Arabidopsis thaliana PAGR (Protein PECTIC ARABINOGALACTAN SYNTHESIS-RELATED)

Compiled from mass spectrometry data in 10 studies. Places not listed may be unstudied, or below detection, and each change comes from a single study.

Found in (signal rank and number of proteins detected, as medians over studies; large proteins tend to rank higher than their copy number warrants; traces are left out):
whole plant — rank 3200 of 8400 (2 studies, 2700 to 3700)
seedling — rank 3100 of 5400 (2 studies, 2400 to 3700)
root — rank 4500 of 7100 (2 studies, 4300 to 4600)
seed — rank 5300 of 7800 (1 study)

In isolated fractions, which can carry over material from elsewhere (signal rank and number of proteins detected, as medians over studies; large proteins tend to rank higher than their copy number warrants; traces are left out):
root, plasma membrane — rank 1400 of 4800 (1 study)
seed, monosomes — rank 1900 of 6300 (1 study)

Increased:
nitrogen starvation vs control with nitrogen, in atg5 knockout [Arabidopsis thaliana plants]: 4.6× (n=4)

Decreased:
imbibed (48 h) vs after-ripened seeds, monosomal fraction [seeds of Arabidopsis thaliana accession Cvi-0]: 3.5× (n=3)
nitrogen starvation vs control with nitrogen, in atg7 knockout [Arabidopsis thaliana plants]: 2.1× (n=4)
nitrogen starvation vs control with nitrogen, in atg8 nine-gene mutant [Arabidopsis thaliana plants]: 1.5× (n=4)

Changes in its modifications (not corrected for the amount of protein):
S8 and/or S9 phosphorylation (Q9LIN9): phosphate vs phosphate-starved [Arabidopsis thaliana suspension cell cultures]: 5.4× higher (n=4)
S8 and/or S9 phosphorylation (Q9LIN9): phosphate vs phosphite [Arabidopsis thaliana suspension cell cultures]: 4.1× higher (n=3)